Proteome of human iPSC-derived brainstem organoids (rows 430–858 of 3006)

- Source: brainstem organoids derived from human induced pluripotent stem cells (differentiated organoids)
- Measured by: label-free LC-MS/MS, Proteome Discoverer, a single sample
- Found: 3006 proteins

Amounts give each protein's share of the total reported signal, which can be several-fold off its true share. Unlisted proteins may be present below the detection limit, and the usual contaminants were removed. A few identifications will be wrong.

rank	symbol	protein_name	abundance (ppm)
430	RAB7A	Ras-related protein Rab-7a	320
431	RPS24	Small ribosomal subunit protein eS24	320
432	TGFBI	Transforming growth factor-beta-induced protein ig-h3	320
433	RPS27	Small ribosomal subunit protein eS27	320
434	GGH	Gamma-glutamyl hydrolase	320
435	SYNCRIP	Heterogeneous nuclear ribonucleoprotein Q	320
436	PSMC6	26S proteasome regulatory subunit 10B	320
437	SNRPD1	Small nuclear ribonucleoprotein Sm D1	320
438	PSMC5	26S proteasome regulatory subunit 8	320
439	FKBP10	Peptidyl-prolyl cis-trans isomerase FKBP10	310
440	TRAP1	Heat shock protein 75 kDa, mitochondrial	310
441	AKR7A2	Aflatoxin B1 aldehyde reductase member 2	310
442	CDK1	Cyclin-dependent kinase 1	310
443	KRT18	Keratin, type I cytoskeletal 18	310
444	EFTUD2	116 kDa U5 small nuclear ribonucleoprotein component	310
445	HADH	Hydroxyacyl-coenzyme A dehydrogenase, mitochondrial	310
446	TMED10	Transmembrane emp24 domain-containing protein 10	310
447	PYCR1	Pyrroline-5-carboxylate reductase 1, mitochondrial	310
448	MCM7	DNA replication licensing factor MCM7	300
449	GMPS	GMP synthase [glutamine-hydrolyzing]	300
450	UGGT1	UDP-glucose:glycoprotein glucosyltransferase 1	300
451	SMARCC1	SWI/SNF complex subunit SMARCC1	300
452	RTCB	RNA-splicing ligase RtcB homolog	300
453	HNRNPAB	Heterogeneous nuclear ribonucleoprotein A/B	300
454	EEF1B2	Elongation factor 1-beta	300
455	GNAI2	Guanine nucleotide-binding protein G(i) subunit alpha-2	300
456	SEC31A	Protein transport protein Sec31A	300
457	PFAS	Phosphoribosylformylglycinamidine synthase	300
458	GNS	N-acetylglucosamine-6-sulfatase	300
459	ERLIN2	Erlin-2	290
460	EIF4A3	Eukaryotic initiation factor 4A-III	290
461	PFKM	ATP-dependent 6-phosphofructokinase, muscle type	290
462	DYNLL1	Dynein light chain 1, cytoplasmic	290
463	AARS1	Alanine--tRNA ligase, cytoplasmic	290
464	DDOST	Dolichyl-diphosphooligosaccharide--protein glycosyltransferase 48 kDa subunit	290
465	DDB1	DNA damage-binding protein 1	280
466	TPR	Nucleoprotein TPR	280
467	NARS1	Asparagine--tRNA ligase, cytoplasmic	280
468	USP5	Ubiquitin carboxyl-terminal hydrolase 5	280
469	RPL36	Large ribosomal subunit protein eL36	280
470	ALDH9A1	4-trimethylaminobutyraldehyde dehydrogenase	280
471	GARS1	Glycine--tRNA ligase	280
472	SMARCA5	SWI/SNF-related matrix-associated actin-dependent regulator of chromatin subfamily A member 5	270
473	RPL35A	Large ribosomal subunit protein eL33	270
474	RPS26	Small ribosomal subunit protein eS26	270
475	RPL28	Large ribosomal subunit protein eL28	270
476	PAFAH1B1	Platelet-activating factor acetylhydrolase IB subunit beta	270
477	AKR1B1	Aldo-keto reductase family 1 member B1	270
478	ACTR2	Actin-related protein 2	270
479	HNRNPUL1	Heterogeneous nuclear ribonucleoprotein U-like protein 1	270
480	PSMD1	26S proteasome non-ATPase regulatory subunit 1	270
481	SNRPD2	Small nuclear ribonucleoprotein Sm D2	270
482	RBBP4	Histone-binding protein RBBP4	270
483	H2BC5	Histone H2B type 1-D	260
484	CNDP2	Cytosolic non-specific dipeptidase	260
485	HSD17B10	3-hydroxyacyl-CoA dehydrogenase type-2	260
486	PSMB4	Proteasome subunit beta type-4	260
487	DCTN1	Dynactin subunit 1	260
488	TXN	Thioredoxin	260
489	PSMA7	Proteasome subunit alpha type-7	260
490	PLEC	Plectin	260
491	PDCD6IP	Programmed cell death 6-interacting protein	260
492	PLIN3	Perilipin-3	250
493	DDX3X	ATP-dependent RNA helicase DDX3X	250
494	CPNE1	Copine-1	250
495	SNU13	NHP2-like protein 1	250
496	EIF3I	Eukaryotic translation initiation factor 3 subunit I	250
497	NOP56	Nucleolar protein 56	250
498	PRPH	Peripherin	250
499	TARDBP	TAR DNA-binding protein 43	250
500	CNN3	Calponin-3	250
501	THRAP3	Thyroid hormone receptor-associated protein 3	250
502	PRDX5	Peroxiredoxin-5, mitochondrial	250
503	SSBP1	Single-stranded DNA-binding protein, mitochondrial	250
504	COX4I1	Cytochrome c oxidase subunit 4 isoform 1, mitochondrial	240
505	PCMT1	Protein-L-isoaspartate(D-aspartate) O-methyltransferase	240
506	UGDH	UDP-glucose 6-dehydrogenase	240
507	PUF60	Poly(U)-binding-splicing factor PUF60	240
508	PRPF8	Pre-mRNA-processing-splicing factor 8	240
509	PSMD4	26S proteasome non-ATPase regulatory subunit 4	240
510	HADHB	Trifunctional enzyme subunit beta, mitochondrial	240
511	DCX	Neuronal migration protein doublecortin	240
512	EIF2S3	Eukaryotic translation initiation factor 2 subunit 3	240
513	PSMD6	26S proteasome non-ATPase regulatory subunit 6	240
514	ACTR1A	Alpha-centractin	240
515	MAP4	Microtubule-associated protein 4	240
516	DCTN2	Dynactin subunit 2	240
517	CAND1	Cullin-associated NEDD8-dissociated protein 1	240
518	SF3B1	Splicing factor 3B subunit 1	230
519	ACAT2	Acetyl-CoA acetyltransferase, cytosolic	230
520	VARS1	Valine--tRNA ligase	230
521	LMAN1	Protein ERGIC-53	230
522	MARCKS	Myristoylated alanine-rich C-kinase substrate	230
523	FUBP3	Far upstream element-binding protein 3	230
524	PSMD3	26S proteasome non-ATPase regulatory subunit 3	230
525	ADD1	Alpha-adducin	230
526	ACP1	Low molecular weight phosphotyrosine protein phosphatase	230
527	ATP2A2	Sarcoplasmic/endoplasmic reticulum calcium ATPase 2	230
528	DECR1	2,4-dienoyl-CoA reductase [(3E)-enoyl-CoA-producing], mitochondrial	230
529	CTBP1	C-terminal-binding protein 1	230
530	PAK2	Serine/threonine-protein kinase PAK 2	230
531	ALYREF	THO complex subunit 4	230
532	SRRM2	Serine/arginine repetitive matrix protein 2	230
533	SUMO3	Small ubiquitin-related modifier 3	230
534	PSMD14	26S proteasome non-ATPase regulatory subunit 14	230
535	ACOT7	Cytosolic acyl coenzyme A thioester hydrolase	230
536	SNRPF	Small nuclear ribonucleoprotein F	230
537	NDUFS1	NADH-ubiquinone oxidoreductase 75 kDa subunit, mitochondrial	230
538	PSMA2	Proteasome subunit alpha type-2	220
539	SRI	Sorcin	220
540	HDGF	Hepatoma-derived growth factor	220
541	CALU	Calumenin	220
542	DLST	Dihydrolipoyllysine-residue succinyltransferase component of 2-oxoglutarate dehydrogenase complex, mitochondrial	220
543	H1-0	Histone H1.0	220
544	DBN1	Drebrin	220
545	COLGALT1	Procollagen galactosyltransferase 1	220
546	TPT1	Translationally-controlled tumor protein	220
547	TMSB4X	Thymosin beta-4	220
548	EZR	Ezrin	220
549	GOT1	Aspartate aminotransferase, cytoplasmic	220
550	PSMB1	Proteasome subunit beta type-1	210
551	PSPC1	Paraspeckle component 1	210
552	CSNK2B	Casein kinase II subunit beta	210
553	KCTD12	BTB/POZ domain-containing protein KCTD12	210
554	VAT1L	Synaptic vesicle membrane protein VAT-1 homolog-like	210
555	LIN28A	Protein lin-28 homolog A	210
556	CTNNA1	Catenin alpha-1	210
557	CDC42	Cell division control protein 42 homolog	210
558	HMGB3	High mobility group protein B3	210
559	NNT	NAD(P) transhydrogenase, mitochondrial	210
560	PSMB5	Proteasome subunit beta type-5	210
561	MAP2	Microtubule-associated protein 2	210
562	TPM3	Tropomyosin alpha-3 chain	210
563	LRRC47	Leucine-rich repeat-containing protein 47	210
564	FAU	Ubiquitin-like FUBI-ribosomal protein eS30 fusion protein	210
565	SOD2	Superoxide dismutase [Mn], mitochondrial	210
566	RRBP1	Ribosome-binding protein 1	210
567	CSNK2A1	Casein kinase II subunit alpha	210
568	ALDH2	Aldehyde dehydrogenase, mitochondrial	210
569	FKBP1A	Peptidyl-prolyl cis-trans isomerase FKBP1A	210
570	NUDT5	ADP-sugar pyrophosphatase	210
571	DNAJA1	DnaJ homolog subfamily A member 1	210
572	HDLBP	Vigilin	200
573	RANGAP1	Ran GTPase-activating protein 1	200
574	ECI1	Enoyl-CoA delta isomerase 1, mitochondrial	200
575	CTNNB1	Catenin beta-1	200
576	RPL34	Large ribosomal subunit protein eL34	200
577	RPS15	Small ribosomal subunit protein uS19	200
578	LAMP1	Lysosome-associated membrane glycoprotein 1	200
579	SST	Somatostatin	200
580	SON	Protein SON	200
581	LRP1	Prolow-density lipoprotein receptor-related protein 1	200
582	UBE2N	Ubiquitin-conjugating enzyme E2 N	200
583	HDAC2	Histone deacetylase 2	200
584	SARNP	SAP domain-containing ribonucleoprotein	200
585	PAFAH1B2	Platelet-activating factor acetylhydrolase IB subunit alpha2	200
586	WARS1	Tryptophan--tRNA ligase, cytoplasmic	200
587	LSM3	U6 snRNA-associated Sm-like protein LSm3	200
588	TARS1	Threonine--tRNA ligase 1, cytoplasmic	200
589	TMSB10	Thymosin beta-10	200
590	EIF3F	Eukaryotic translation initiation factor 3 subunit F	200
591	ATP5PF	ATP synthase peripheral stalk subunit F6, mitochondrial	200
592	RARS1	Arginine--tRNA ligase, cytoplasmic	200
593	CSE1L	Exportin-2	200
594	CPVL	Probable serine carboxypeptidase CPVL	200
595	BCLAF1	Bcl-2-associated transcription factor 1	200
596	PRKAR2A	cAMP-dependent protein kinase type II-alpha regulatory subunit	190
597	APEH	Acylamino-acid-releasing enzyme	190
598	MFAP2	Microfibrillar-associated protein 2	190
599	TMPO	Lamina-associated polypeptide 2, isoform alpha	190
600	GRHPR	Glyoxylate reductase/hydroxypyruvate reductase	190
601	RPS29	Small ribosomal subunit protein uS14	190
602	SRSF9	Serine/arginine-rich splicing factor 9	190
603	SNRPA1	U2 small nuclear ribonucleoprotein A'	190
604	MCM4	DNA replication licensing factor MCM4	190
605	CRYZ	Quinone oxidoreductase	190
606	ECHS1	Enoyl-CoA hydratase, mitochondrial	190
607	SMC3	Structural maintenance of chromosomes protein 3	190
608	MTPN	Myotrophin	190
609	TPP1	Tripeptidyl-peptidase 1	190
610	UBE2V1	Ubiquitin-conjugating enzyme E2 variant 1	190
611	STRAP	Serine-threonine kinase receptor-associated protein	190
612	ERP44	Endoplasmic reticulum resident protein 44	190
613	RPL9	Large ribosomal subunit protein uL6	190
614	ARCN1	Coatomer subunit delta	190
615	QARS1	Glutamine--tRNA ligase	180
616	MAT2A	S-adenosylmethionine synthase isoform type-2	180
617	UGP2	UTP--glucose-1-phosphate uridylyltransferase	180
618	MCM3	DNA replication licensing factor MCM3	180
619	AP2B1	AP-2 complex subunit beta	180
620	APEX1	DNA repair nuclease/redox regulator APEX1	180
621	BSG	Basigin	180
622	MCM5	DNA replication licensing factor MCM5	180
623	SRSF6	Serine/arginine-rich splicing factor 6	180
624	ATP5ME	ATP synthase F(0) complex subunit e, mitochondrial	180
625	EIF6	Eukaryotic translation initiation factor 6	180
626	SNRNP70	U1 small nuclear ribonucleoprotein 70 kDa	180
627	ANXA1	Annexin A1	180
628	USO1	General vesicular transport factor p115	180
629	MSH2	DNA mismatch repair protein Msh2	180
630	SAE1	SUMO-activating enzyme subunit 1	180
631	KLC1	Kinesin light chain 1	180
632	PFKP	ATP-dependent 6-phosphofructokinase, platelet type	180
633	MYL12B	Myosin regulatory light chain 12B	180
634	YWHAB	14-3-3 protein beta/alpha	180
635	AK2	Adenylate kinase 2, mitochondrial	180
636	PPP1CA	Serine/threonine-protein phosphatase PP1-alpha catalytic subunit	180
637	RNPS1	RNA-binding protein with serine-rich domain 1	180
638	SMC1A	Structural maintenance of chromosomes protein 1A	170
639	PSMD13	26S proteasome non-ATPase regulatory subunit 13	170
640	ATP5PB	ATP synthase peripheral stalk subunit b, mitochondrial	170
641	COPS4	COP9 signalosome complex subunit 4	170
642	LAMB1	Laminin subunit beta-1	170
643	CTNND1	Catenin delta-1	170
644	SUMO1	Small ubiquitin-related modifier 1	170
645	SLC25A13	Electrogenic aspartate/glutamate antiporter SLC25A13, mitochondrial	170
646	ATP5MG	ATP synthase F(0) complex subunit g, mitochondrial	170
647	PDHB	Pyruvate dehydrogenase E1 component subunit beta, mitochondrial	170
648	EIF3CL	Eukaryotic translation initiation factor 3 subunit C-like protein	170
649	HUWE1	E3 ubiquitin-protein ligase HUWE1	170
650	GSPT1	Eukaryotic peptide chain release factor GTP-binding subunit ERF3A	170
651	MCM2	DNA replication licensing factor MCM2	170
652	SGTA	Small glutamine-rich tetratricopeptide repeat-containing protein alpha	170
653	RSL1D1	Ribosomal L1 domain-containing protein 1	170
654	NOP58	Nucleolar protein 58	170
655	APMAP	Adipocyte plasma membrane-associated protein	170
656	LAMC1	Laminin subunit gamma-1	170
657	CBX5	Chromobox protein homolog 5	170
658	CS	Citrate synthase, mitochondrial	170
659	PFDN2	Prefoldin subunit 2	170
660	RAB5C	Ras-related protein Rab-5C	170
661	AHCYL1	S-adenosylhomocysteine hydrolase-like protein 1	170
662	EIF3B	Eukaryotic translation initiation factor 3 subunit B	160
663	ENAH	Protein enabled homolog	160
664	SNX2	Sorting nexin-2	160
665	COL2A1	Collagen alpha-1(II) chain	160
666	FTH1	Ferritin heavy chain	160
667	ETFA	Electron transfer flavoprotein subunit alpha, mitochondrial	160
668	SNRPE	Small nuclear ribonucleoprotein E	160
669	CBR1	Carbonyl reductase [NADPH] 1	160
670	SNCG	Gamma-synuclein	160
671	KIF5C	Kinesin heavy chain isoform 5C	160
672	SEC23A	Protein transport protein Sec23A	160
673	AK1	Adenylate kinase isoenzyme 1	160
674	ELOC	Elongin-C	160
675	UPF1	Regulator of nonsense transcripts 1	160
676	RAD23B	UV excision repair protein RAD23 homolog B	160
677	AGRN	Agrin	160
678	LARS1	Leucine--tRNA ligase, cytoplasmic	160
679	ATP5F1D	ATP synthase F(1) complex subunit delta, mitochondrial	160
680	IGF2R	Cation-independent mannose-6-phosphate receptor	160
681	SAFB	Scaffold attachment factor B1	150
682	OTUB1	Ubiquitin thioesterase OTUB1	150
683	BACC1	BPTF-associated chromatin complex component 1	150
684	PTGES3	Prostaglandin E synthase 3	150
685	SCRN1	Secernin-1	150
686	GLOD4	Glyoxalase domain-containing protein 4	150
687	COPB2	Coatomer subunit beta'	150
688	RBM39	RNA-binding protein 39	150
689	COX6B1	Cytochrome c oxidase subunit 6B1	150
690	RIDA	2-iminobutanoate/2-iminopropanoate deaminase	150
691	SF3A1	Splicing factor 3A subunit 1	150
692	FARSB	Phenylalanine--tRNA ligase beta subunit	150
693	ACTR3	Actin-related protein 3	150
694	ARPC5	Actin-related protein 2/3 complex subunit 5	150
695	PTMS	Parathymosin	150
696	DDX21	Nucleolar RNA helicase 2	150
697	PSMA4	Proteasome subunit alpha type-4	150
698	GSS	Glutathione synthetase	150
699	ELOB	Elongin-B	150
700	TMOD3	Tropomodulin-3	150
701	G3BP2	Ras GTPase-activating protein-binding protein 2	150
702	CAT	Catalase	150
703	PSMD10	26S proteasome non-ATPase regulatory subunit 10	150
704	LGALS1	Galectin-1	150
705	SUB1	Activated RNA polymerase II transcriptional coactivator p15	150
706	CENPV	Centromere protein V	150
707	CAD	Multifunctional protein CAD	150
708	MRPL12	Large ribosomal subunit protein bL12m	150
709	BDH2	Dehydrogenase/reductase SDR family member 6	150
710	TXNL1	Thioredoxin-like protein 1	150
711	ALDH6A1	Methylmalonate-semialdehyde/malonate-semialdehyde dehydrogenase [acylating], mitochondrial	150
712	CLTA	Clathrin light chain A	150
713	FXR1	RNA-binding protein FXR1	150
714	PRCP	Lysosomal Pro-X carboxypeptidase	150
715	RNH1	Ribonuclease inhibitor	150
716	TXNRD1	Thioredoxin reductase 1, cytoplasmic	140
717	P3H1	Prolyl 3-hydroxylase 1	140
718	LRRC59	Leucine-rich repeat-containing protein 59	140
719	HEXB	Beta-hexosaminidase subunit beta	140
720	ACAA2	3-ketoacyl-CoA thiolase, mitochondrial	140
721	EIF4B	Eukaryotic translation initiation factor 4B	140
722	SMARCA4	SWI/SNF-related matrix-associated actin-dependent regulator of chromatin subfamily A member 4	140
723	BUB3	Mitotic checkpoint protein BUB3	140
724	EIF3D	Eukaryotic translation initiation factor 3 subunit D	140
725	ETFB	Electron transfer flavoprotein subunit beta	140
726	MCM6	DNA replication licensing factor MCM6	140
727	PPA1	Inorganic pyrophosphatase	140
728	UBE2I	SUMO-conjugating enzyme UBC9	140
729	ME2	NAD-dependent malic enzyme, mitochondrial	140
730	PSMB2	Proteasome subunit beta type-2	140
731	ACADM	Medium-chain specific acyl-CoA dehydrogenase, mitochondrial	140
732	SDHA	Succinate dehydrogenase [ubiquinone] flavoprotein subunit, mitochondrial	140
733	GSR	Glutathione reductase, mitochondrial	140
734	LASP1	LIM and SH3 domain protein 1	140
735	YWHAH	14-3-3 protein eta	140
736	OAT	Ornithine aminotransferase, mitochondrial	140
737	GNB2	Guanine nucleotide-binding protein G(I)/G(S)/G(T) subunit beta-2	140
738	CNPY2	Protein canopy homolog 2	140
739	MSH6	DNA mismatch repair protein Msh6	140
740	SDCBP	Syntenin-1	140
741	IARS1	Isoleucine--tRNA ligase, cytoplasmic	140
742	BLMH	Bleomycin hydrolase	140
743	LUC7L2	Putative RNA-binding protein Luc7-like 2	140
744	COTL1	Coactosin-like protein	140
745	USP14	Ubiquitin carboxyl-terminal hydrolase 14	140
746	TXNDC12	Thioredoxin domain-containing protein 12	140
747	NUCB1	Nucleobindin-1	140
748	AIFM1	Apoptosis-inducing factor 1, mitochondrial	140
749	XPO1	Exportin-1	130
750	NID1	Nidogen-1	130
751	APRT	Adenine phosphoribosyltransferase	130
752	TOP2A	DNA topoisomerase 2-alpha	130
753	LTA4H	Leukotriene A-4 hydrolase	130
754	EWSR1	RNA-binding protein EWS	130
755	CBX3	Chromobox protein homolog 3	130
756	SRRT	Serrate RNA effector molecule homolog	130
757	NSFL1C	NSFL1 cofactor p47	130
758	LAP3	Cytosol aminopeptidase	130
759	TBCB	Tubulin-folding cofactor B	130
760	SSRP1	FACT complex subunit SSRP1	130
761	EIF4G1	Eukaryotic translation initiation factor 4 gamma 1	130
762	H2AC21	Histone H2A type 2-B	130
763	BASP1	Brain acid soluble protein 1	130
764	TPM1	Tropomyosin alpha-1 chain	130
765	PDHA1	Pyruvate dehydrogenase E1 component subunit alpha, somatic form, mitochondrial	130
766	DKC1	H/ACA ribonucleoprotein complex subunit DKC1	130
767	DPY30	Protein dpy-30 homolog	130
768	KPNA2	Importin subunit alpha-1	130
769	ARF3	ADP-ribosylation factor 3	130
770	SUPT16H	FACT complex subunit SPT16	130
771	BTF3	Transcription factor BTF3	130
772	SMU1	WD40 repeat-containing protein SMU1	130
773	TUBA1C	Tubulin alpha-1C chain	130
774	U2AF2	Splicing factor U2AF 65 kDa subunit	130
775	DEK	Protein DEK	130
776	RPS21	Small ribosomal subunit protein eS21	130
777	CAMK2D	Calcium/calmodulin-dependent protein kinase type II subunit delta	130
778	JPT1	Jupiter microtubule associated homolog 1	120
779	OGDH	2-oxoglutarate dehydrogenase complex component E1	120
780	SCP2	Sterol carrier protein 2	120
781	MAN2B1	Lysosomal alpha-mannosidase	120
782	LDHA	L-lactate dehydrogenase A chain	120
783	CAPRIN1	Caprin-1	120
784	FLNC	Filamin-C	120
785	UQCRFS1P1	Putative cytochrome b-c1 complex subunit Rieske-like protein 1	120
786	TCERG1	Transcription elongation regulator 1	120
787	MYG1	MYG1 exonuclease	120
788	SRSF10	Serine/arginine-rich splicing factor 10	120
789	POR	NADPH--cytochrome P450 reductase	120
790	CPSF6	Cleavage and polyadenylation specificity factor subunit 6	120
791	FTL	Ferritin light chain	120
792	ADAR	Double-stranded RNA-specific adenosine deaminase	120
793	ATP5F1E	ATP synthase F(1) complex subunit epsilon, mitochondrial	120
794	CELF1	CUGBP Elav-like family member 1	120
795	LMNA	Prelamin-A/C	120
796	PFDN6	Prefoldin subunit 6	120
797	DNAJA2	DnaJ homolog subfamily A member 2	120
798	MARCKSL1	MARCKS-related protein	120
799	MAPK1	Mitogen-activated protein kinase 1	120
800	TIA1	Cytotoxic granule associated RNA binding protein TIA1	120
801	IPO5	Importin-5	120
802	HCFC1	Host cell factor 1	120
803	DBNL	Drebrin-like protein	120
804	ALDOC	Fructose-bisphosphate aldolase C	120
805	G6PD	Glucose-6-phosphate 1-dehydrogenase	120
806	EIF4A2	Eukaryotic initiation factor 4A-II	120
807	TP53BP1	TP53-binding protein 1	120
808	TMED9	Transmembrane emp24 domain-containing protein 9	120
809	PHPT1	14 kDa phosphohistidine phosphatase	120
810	MFGE8	Lactadherin	120
811	YARS1	Tyrosine--tRNA ligase, cytoplasmic	120
812	AP2A1	AP-2 complex subunit alpha-1	120
813	CLIC4	Chloride intracellular channel protein 4	120
814	ARL3	ADP-ribosylation factor-like protein 3	120
815	EIF4H	Eukaryotic translation initiation factor 4H	120
816	HNRNPH2	Heterogeneous nuclear ribonucleoprotein H2	110
817	ERH	Enhancer of rudimentary homolog	110
818	TPP2	Tripeptidyl-peptidase 2	110
819	DNM2	Dynamin-2	110
820	SERPINB9	Serpin B9	110
821	SARS1	Serine--tRNA ligase, cytoplasmic	110
822	RAP1B	Ras-related protein Rap-1b	110
823	MARS1	Methionine--tRNA ligase, cytoplasmic	110
824	NSF	Vesicle-fusing ATPase	110
825	FDFT1	Squalene synthase	110
826	EPB41L2	Band 4.1-like protein 2	110
827	CDC37	Hsp90 co-chaperone Cdc37	110
828	PSMD8	26S proteasome non-ATPase regulatory subunit 8	110
829	TNPO1	Transportin-1	110
830	BTF3L4	Transcription factor BTF3 homolog 4	110
831	TSN	Translin	110
832	LAMA1	Laminin subunit alpha-1	110
833	MOGS	Mannosyl-oligosaccharide glucosidase	110
834	CORO1B	Coronin-1B	110
835	MYEF2	Myelin expression factor 2	110
836	CDC5L	Cell division cycle 5-like protein	110
837	PXDN	Peroxidasin homolog	110
838	SH3BGRL	Adapter SH3BGRL	110
839	RBM12	RNA-binding protein 12	110
840	NUP93	Nuclear pore complex protein Nup93	110
841	CYC1	Cytochrome c1, heme protein, mitochondrial	110
842	ACADVL	Very long-chain specific acyl-CoA dehydrogenase, mitochondrial	110
843	ARHGDIA	Rho GDP-dissociation inhibitor 1	110
844	DLAT	Dihydrolipoyllysine-residue acetyltransferase component of pyruvate dehydrogenase complex, mitochondrial	110
845	VPS35	Vacuolar protein sorting-associated protein 35	110
846	SF3A2	Splicing factor 3A subunit 2	110
847	CYB5R3	NADH-cytochrome b5 reductase 3	110
848	DYNC1LI1	Cytoplasmic dynein 1 light intermediate chain 1	110
849	RANBP2	E3 SUMO-protein ligase RanBP2	110
850	CMPK1	UMP-CMP kinase	110
851	PCCA	Propionyl-CoA carboxylase alpha chain, mitochondrial	110
852	CHCHD3	MICOS complex subunit MIC19	110
853	COPS8	COP9 signalosome complex subunit 8	110
854	DDX23	Probable ATP-dependent RNA helicase DDX23	110
855	FABP5	Fatty acid-binding protein 5	110
856	ACAT1	Acetyl-CoA acetyltransferase, mitochondrial	110
857	NUCKS1	Nuclear ubiquitous casein and cyclin-dependent kinase substrate 1	110
858	CAPZA2	F-actin-capping protein subunit alpha-2	110